COG3 Conserved oligomeric Golgi complex subunit 3, Homo sapiens [Q96JB2] (entries 1 to 251 of 502)

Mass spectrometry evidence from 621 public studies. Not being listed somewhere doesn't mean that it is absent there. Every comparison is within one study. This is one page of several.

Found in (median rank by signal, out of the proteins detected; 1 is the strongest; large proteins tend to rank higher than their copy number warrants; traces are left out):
SK-MEL-239 cells — rank 55 of 4700 (1 study)
JJN-3 cells — rank 760 of 8400 (1 study)
K029A cells — rank 770 of 6600 (1 study)
RC-K8 cells — rank 950 of 7800 (1 study)
NCI-H929 cells — rank 1000 of 8500 (1 study)
testis — rank 930 of 5700 (1 study)
HFFF2 cells (Homo sapiens with Human betaherpesvirus 5) — rank 1000 of 6800 (1 study)
high-grade glioma — rank 860 of 4600 (1 study)
bone marrow plasma cells — rank 1000 of 5900 (1 study)
OCI-Ly1 cells — rank 1300 of 7900 (1 study)
fibroblasts (Homo sapiens with human cytomegalovirus) — rank 1200 of 6600 (1 study)
patient-derived tumoroids — rank 1300 of 6600 (1 study)
MRC-5 cells (Homo sapiens with Simian adenovirus Y25 with Severe acute respiratory syndrome coronavirus 2) — rank 1200 of 5900 (1 study)
THP-1 macrophages (Homo sapiens with Vaccinia virus) — rank 1400 of 7200 (1 study)
retinal pigment epithelium — rank 1500 of 7100 (1 study)
HFFF-TERT fibroblasts (Homo sapiens with Human betaherpesvirus 5) — rank 1500 of 7000 (2 studies, 1100 to 1800)
TIG-3 cells — rank 1500 of 6700 (1 study)
HSC-6 cells — rank 1100 of 3200 (1 study)
tumor interstitial fluid — rank 880 of 2200 (1 study)
lentoid bodies — rank 1700 of 8700 (1 study)
HFFF2 cells — rank 1500 of 6700 (1 study)
LM2 cells — rank 1600 of 7400 (1 study)
mesangial cells — rank 1600 of 6800 (1 study)
SW1463 cells — rank 1800 of 8600 (1 study)
NALM-6 cells — rank 1800 of 8100 (1 study)
MCF7-TR cells — rank 1100 of 3100 (1 study)
NCI-H1568 cells — rank 1700 of 7200 (1 study)
urothelial cells — rank 1700 of 7500 (1 study)
dermal microvascular endothelial cells — rank 1600 of 6500 (1 study)
urothelial cells (Homo sapiens with BK polyomavirus) — rank 1800 of 7500 (1 study)
cytotrophoblast progenitor cells — rank 1100 of 2900 (1 study)
SNU-C5 cells (Homo sapiens with Escherichia coli) — rank 1900 of 9100 (1 study)
fibroblasts (Homo sapiens with Murine respirovirus) — rank 1800 of 7300 (1 study)
head and neck squamous cell carcinoma tumor — rank 2000 of 9200 (1 study)
iPSC-derived neuronal cells — rank 1800 of 7600 (1 study)
Huh7 cells (Homo sapiens with SARS coronavirus) — rank 1700 of 6500 (1 study)
bone marrow mesenchymal stem cells — rank 1800 of 7100 (1 study)
HFFF-TERT fibroblasts — rank 1800 of 6900 (2 studies, 1700 to 1900)
MRC-5 cells — rank 1500 of 4700 (2 studies, 1200 to 1700)
HFFF-TERT fibroblasts (Homo sapiens with Vaccinia virus) — rank 1800 of 6900 (2 studies, 1700 to 1900)
osteoblasts — rank 1800 of 7100 (1 study)
SCC-25 cells — rank 1200 of 3300 (1 study)
cultured breast cell line — rank 1800 of 6900 (1 study)
intestinal epithelial cell monolayers — rank 1600 of 5500 (1 study)
TT cells — rank 2000 of 8100 (1 study)
pleura — rank 1600 of 5500 (1 study)
SNU-C5 cells — rank 2000 of 8000 (1 study)
MCF7 and T47D cells — rank 2000 of 7400 (1 study)
giant cell tumor of bone cells — rank 1900 of 7000 (1 study)
LS1034 cells — rank 2000 of 7900 (1 study)
monocyte-derived macrophages — rank 1800 of 5800 (2 studies, 330 to 3200)
fibroblasts — rank 2000 of 7000 (2 studies, 1800 to 2200)
PeTa cells — rank 1400 of 3700 (1 study)
SU.86.86 cells — rank 2100 of 7900 (1 study)
Huh7 cells (Homo sapiens with MERS coronavirus) — rank 2000 of 6900 (1 study)
colon goblet cells — rank 2000 of 6800 (1 study)
MDA-MB-231-LM2 cells — rank 1900 of 5600 (1 study)
A-498 cells — rank 2100 of 7400 (1 study)
mammary epithelial and breast cancer cell lines — rank 1600 of 4300 (1 study)
D283 Med cells — rank 2500 of 9600 (1 study)
ovarian clear cell carcinoma cells — rank 2000 of 6100 (1 study)
kidney tubular epithelial cells — rank 2400 of 9200 (1 study)
granulosa cells — rank 1700 of 4600 (1 study)
SK-MEL-28 cells — rank 2700 of 11000 (1 study)
Purkinje cells — rank 1500 of 3400 (1 study)
mesenchymal stem cells — rank 2100 of 6900 (2 studies, 1700 to 2600)
colorectal cancer organoids — rank 2000 of 6200 (3 studies, 1100 to 2800)
fibroblasts (Homo sapiens with Human betaherpesvirus 5) — rank 2200 of 6900 (1 study)
placenta barrier model — rank 2200 of 7000 (1 study)
HaCaT cells (Homo sapiens with Human alphaherpesvirus 1) — rank 2000 of 5800 (1 study)
LS180 cells — rank 2800 of 11000 (1 study)
pancreas — rank 2100 of 6300 (2 studies, 1800 to 2400)
PC-3 and PC-3M cells — rank 1400 of 2600 (1 study)
SUM159PT cells — rank 2100 of 6000 (4 studies, 1700 to 2600)
KYSE-270 cells — rank 2500 of 8300 (1 study)
MDA-MB-468 cells — rank 2000 of 5600 (5 studies, 1500 to 2600)
LNCaP cells — rank 2100 of 6000 (7 studies, 1300 to 3100)
esophagus — rank 2100 of 5800 (3 studies, 940 to 2700)
SW1990 cells — rank 2300 of 7000 (1 study)
iPSC-derived retinal pigment epithelium — rank 2400 of 7600 (1 study)
enteroids — rank 2200 of 6300 (1 study)
MKL-1 cells (Homo sapiens with Merkel cell polyomavirus) — rank 1700 of 3900 (1 study)
HepAD38 cells — rank 1800 of 4400 (1 study)
WaGa cells (Homo sapiens with Merkel cell polyomavirus) — rank 1800 of 4200 (1 study)
Caco-2 cells — rank 2200 of 6000 (4 studies, 940 to 4300)
prostate cancer organoids — rank 2400 of 7100 (1 study)
organotypic epidermis — rank 2300 of 6700 (1 study)
iPSC-derived midbrain progenitor cells — rank 2300 of 6700 (1 study)
OE19 cells — rank 1600 of 3200 (1 study)
AsPC-1 cells — rank 2300 of 6700 (1 study)
lung — rank 2700 of 8800 (3 studies, 2300 to 4000)
synovial membrane — rank 2400 of 7000 (1 study)
iPSC-derived endothelial cells — rank 2400 of 6700 (1 study)
T47D cells — rank 2200 of 5600 (5 studies, 1300 to 3700)
pancreatic tumor — rank 2700 of 8200 (2 studies, 2300 to 3100)
HPAC cells — rank 2300 of 6100 (1 study)
skeletal muscle myotubes — rank 1700 of 3300 (1 study)
liver spheroids — rank 2300 of 5900 (1 study)
transplanted colon organoids — rank 2100 of 4700 (1 study)
BT-549 cells — rank 2500 of 7000 (3 studies, 2300 to 3100)
colon — rank 2300 of 5600 (2 studies, 1600 to 3000)
RCC4 cells — rank 2400 of 6300 (1 study)
GP2d cells — rank 2400 of 6200 (1 study)
MEL202 R625G-DEG cells — rank 2700 of 7900 (1 study)
BT-474 cells — rank 2400 of 5800 (4 studies, 940 to 3300)
TEX cells — rank 2500 of 6800 (1 study)
Capan-2 cells — rank 2200 of 4900 (1 study)
COR-L24 cells — rank 2900 of 8500 (1 study)
articular chondrocytes — rank 2700 of 7200 (1 study)
hTERT RPE-1 cells — rank 2600 of 7100 (3 studies, 1900 to 4400)
LNCaP AI cells — rank 2600 of 6700 (1 study)
NB1 cells — rank 2900 of 8300 (2 studies, 1400 to 4400)
DAOY cells — rank 2400 of 5900 (2 studies, 2400 to 2500)
kidney cortex — rank 2500 of 6200 (1 study)
renal proximal tubular epithelial cells — rank 2700 of 7500 (1 study)
GSC456 glioblastoma stem cells — rank 2600 of 7000 (1 study)
osteosarcoma cells — rank 2700 of 7100 (1 study)
renal proximal tubular epithelial cells (Homo sapiens with BK polyomavirus) — rank 2800 of 7500 (1 study)
VCaP cells — rank 2500 of 6300 (2 studies, 2300 to 2700)
bone marrow mesenchymal stromal cells — rank 2400 of 5800 (1 study)
PSN1 cells — rank 3000 of 8900 (1 study)
heart left ventricle — rank 2600 of 6800 (2 studies, 2100 to 3200)
gingival fibroblasts (Homo sapiens with Human alphaherpesvirus 1) — rank 2300 of 5200 (1 study)
T-REx-293 cells — rank 3000 of 8900 (1 study)
carotid atherosclerotic plaque — rank 2100 of 4400 (1 study)
SaOS-2 cells — rank 2700 of 7000 (1 study)
ARPE-19 cells — rank 2600 of 6600 (2 studies, 2400 to 2900)
MCF-7 cells — rank 2600 of 6400 (19 studies, middle half 2200 to 2900)
iPSC-derived macrophages — rank 3100 of 9100 (1 study)
skin — rank 2200 of 4700 (1 study)
Huh7 cells (Homo sapiens with Severe acute respiratory syndrome coronavirus 2) — rank 2800 of 7600 (1 study)
SK-BR-3 cells — rank 2500 of 5700 (2 studies, 1400 to 3500)
NCI-H660 cells — rank 3200 of 9500 (1 study)
AC16 cells — rank 2600 of 6500 (2 studies)
HT-1080 cells — rank 3000 of 8500 (2 studies, 2600 to 3500)
MFM223 and MDA-MB-231 cells — rank 2700 of 6900 (1 study)
sperm — rank 2400 of 5000 (5 studies, 920 to 3200)
BJ fibroblasts — rank 1700 of 2500 (1 study)
22Rv1 cells — rank 2700 of 6300 (4 studies, 1600 to 4000)
anterior lens capsule — rank 2500 of 5500 (1 study)
bone marrow mesenchymal progenitor cells — rank 2000 of 3500 (1 study)
temporal cortex — rank 2200 of 4300 (1 study)
HCT116 cells — rank 2700 of 6500 (20 studies, middle half 2500 to 3700)
PC-3 cells — rank 2800 of 6900 (7 studies, 1900 to 4300)
trophectoderm-like cells — rank 3100 of 8600 (1 study)
WM239A cells — rank 2900 of 7200 (1 study)
pancreatic duct-like organoids — rank 2400 of 5200 (2 studies, 2100 to 2700)
colon organoids — rank 2500 of 5400 (2 studies, 1800 to 3100)
DLD-1 cells — rank 3000 of 7800 (4 studies, 1900 to 4000)
HFF-1 cells (Homo sapiens with Human betaherpesvirus 5) — rank 2400 of 5100 (1 study)
midbrain organoids — rank 2700 of 6300 (1 study)
low-grade serous ovarian cancer cells — rank 2000 of 3400 (1 study)
1BR3-hTERT cells — rank 2900 of 7400 (1 study)
pancreatic tumor epithelium — rank 1900 of 3200 (1 study)
HT-29 cells — rank 3100 of 8300 (4 studies, 2800 to 3400)
OVCAR-8 cells — rank 2800 of 6600 (1 study)
colorectal tumor — rank 2400 of 5100 (4 studies, 400 to 3700)
BT-20 cells — rank 2700 of 6000 (2 studies, 2500 to 2800)
Panc 10.05 cells — rank 2500 of 5500 (1 study)
colon mucosa — rank 2200 of 4200 (3 studies, 2200 to 2300)
LP-1 cells — rank 3200 of 8100 (1 study)
cervical squamous cell carcinoma cells — rank 2800 of 6300 (1 study)
HLE-B3 cells — rank 2400 of 4600 (1 study)
RKO cells — rank 2900 of 7000 (5 studies, 2500 to 4800)
HaCaT cells — rank 3200 of 8400 (3 studies, 2000 to 3600)
trophoblast stem cells — rank 2600 of 5200 (2 studies, 1600 to 3500)
cartilage chondrocytes — rank 2000 of 3100 (1 study)
coronary artery endothelial cells — rank 2500 of 4800 (1 study)
C3A cells — rank 2100 of 3400 (1 study)
HEK293T cells (Homo sapiens with Severe acute respiratory syndrome coronavirus 2) — rank 2600 of 5200 (1 study)
intestinal organoid monolayers (Homo sapiens with microbial community) — rank 2900 of 6300 (1 study)
blood platelets — rank 2200 of 3700 (2 studies)
endometrium — rank 2300 of 4000 (1 study)
KM12L4a cells — rank 2700 of 5600 (1 study)
HepG2 cells — rank 2900 of 6400 (18 studies, middle half 2100 to 3300)
cultured cancer cells — rank 3300 of 8300 (1 study)
germinal vesicle oocytes — rank 2800 of 6000 (1 study)
JeKo-1 cells — rank 2700 of 5500 (1 study)
Ewing sarcoma xenograft tumors (Homo sapiens with Mus musculus) — rank 2700 of 5600 (1 study)
Tig120 fibroblasts — rank 2100 of 3500 (1 study)
platelets — rank 2000 of 3100 (1 study)
MCF10A cells — rank 3100 of 7200 (5 studies, 1800 to 4600)
iPSC-derived neural cells — rank 3300 of 8300 (1 study)
Ramos cells — rank 3000 of 6700 (2 studies, 1600 to 4400)
medulloblastoma tumor — rank 3300 of 8300 (1 study)
LPS141 cells — rank 3000 of 6600 (1 study)
mammary xenograft tumor (Homo sapiens with Mus musculus) — rank 3300 of 8100 (1 study)
A549 cells (Homo sapiens with Simian adenovirus Y25 with Severe acute respiratory syndrome coronavirus 2) — rank 2900 of 6400 (1 study)
1321N1 cells — rank 3800 of 11000 (1 study)
cultured adipocytes — rank 2800 of 6000 (1 study)
HPAF-II cells — rank 2600 of 4900 (1 study)
pericytes — rank 3000 of 6500 (1 study)
iPS cells — rank 2500 of 4300 (3 studies, 1900 to 4700)
SK-OV-3 cells — rank 2600 of 4800 (1 study)
H441 cells — rank 3300 of 7700 (2 studies, 2900 to 3700)
melanoma — rank 3200 of 7400 (2 studies, 2000 to 4500)
MV4-11 cells — rank 3400 of 8100 (2 studies, 1700 to 5000)
A549-hACE2 cells (Homo sapiens with Severe acute respiratory syndrome coronavirus 2) — rank 3100 of 6700 (1 study)
ABC-1 cells — rank 2200 of 3300 (1 study)
embryonic stem cells — rank 3200 of 7200 (5 studies, 2400 to 4100)
A549-hACE2 cells — rank 3100 of 6700 (1 study)
exocrine pancreas parenchyma — rank 2900 of 5900 (1 study)
medulloblastoma — rank 3300 of 7700 (2 studies, 3300 to 3400)
differentiated neural progenitor cells — rank 2900 of 5900 (1 study)
ovarian tumor — rank 3300 of 7300 (3 studies, 2600 to 4900)
MDA-MB-231 cells — rank 3100 of 6400 (14 studies, middle half 2600 to 3600)
HFFF-TERT fibroblasts (Homo sapiens with human cytomegalovirus) — rank 2900 of 5800 (1 study)
N/TERT keratinocytes — rank 2600 of 4700 (1 study)
diffuse intrinsic pontine glioma cells — rank 2500 of 4100 (1 study)
brain organoids (Homo sapiens with Oropouche virus) — rank 2800 of 5200 (1 study)
pancreatic neuroendocrine neoplasm — rank 3200 of 7000 (1 study)
U-87 MG cells — rank 3400 of 7900 (2 studies, 3200 to 3700)
coronary artery smooth muscle cells — rank 2300 of 3600 (2 studies, 2200 to 2400)
KM12SM cells — rank 3200 of 6700 (1 study)
bronchial epithelial cells (Homo sapiens with Severe acute respiratory syndrome coronavirus 2) — rank 2800 of 5400 (1 study)
KM12 cells — rank 2900 of 5500 (2 studies, 2700 to 3100)
HEK293T cells — rank 3100 of 6300 (25 studies, middle half 2600 to 3700)
AML cells — rank 3000 of 5800 (2 studies, 1800 to 4200)
293T cells — rank 3400 of 7600 (1 study)
HFF-1 cells — rank 3300 of 7200 (2 studies, 2500 to 4100)
NBL-S cells — rank 2400 of 3900 (1 study)
293T cells (Homo sapiens with Severe acute respiratory syndrome coronavirus 2) — rank 3400 of 7600 (1 study)
LX-2 cells — rank 3300 of 7300 (2 studies, 3000 to 3600)
A375R cells — rank 2900 of 5600 (1 study)
bronchial epithelial cells — rank 2900 of 5500 (1 study)
A549-ACE2 cells (Homo sapiens with Severe acute respiratory syndrome coronavirus 2) — rank 3100 of 6300 (1 study)
HCC1937 cells — rank 2500 of 4100 (1 study)
synovial fibroblasts — rank 3100 of 6000 (1 study)
skin-derived mast cells — rank 2500 of 4100 (1 study)
HBEC3-KT cells — rank 2700 of 4600 (1 study)
interventricular septum — rank 2900 of 5400 (1 study)
HMy2.C1R cells — rank 3500 of 7700 (1 study)
OPM-2 cells — rank 3600 of 8100 (1 study)
iPSC-derived astrocytes (Homo sapiens with JC polyomavirus) — rank 3500 of 7600 (1 study)
PNT1A cells — rank 2900 of 5300 (1 study)
glioblastoma cells — rank 3400 of 7200 (3 studies, 2400 to 3400)
naive pluripotent stem cells — rank 2600 of 4300 (1 study)
bronchial epithelial cells (Homo sapiens with Severe acute respiratory syndrome-related coronavirus) — rank 2900 of 5400 (1 study)
pericytes (Homo sapiens with Human immunodeficiency virus 1 with Severe acute respiratory syndrome coronavirus 2) — rank 3200 of 6500 (1 study)
KM12C cells — rank 3300 of 6800 (1 study)
GAMG cells — rank 3400 of 7000 (2 studies, 2800 to 3900)
nasal mucosa — rank 2500 of 4000 (1 study)
A549 cells (Homo sapiens with Influenza A virus) — rank 3800 of 8800 (2 studies, 3100 to 4500)
liver sinusoidal endothelial cells — rank 3300 of 6800 (1 study)
CD34+ hematopoietic stem/progenitor cells — rank 3400 of 7000 (1 study)
Hs 578T cells — rank 3000 of 5500 (1 study)
Calu-3 cells (Homo sapiens with Severe acute respiratory syndrome coronavirus 2) — rank 3500 of 7400 (3 studies, 2400 to 4700)
peripheral blood mononuclear cells — rank 3200 of 6300 (3 studies, 2300 to 4500)
Ishikawa cells — rank 3400 of 6800 (1 study)
A549-ACE2 cells — rank 3200 of 6300 (1 study)
breast tumor — rank 2900 of 4900 (3 studies, 2200 to 3300)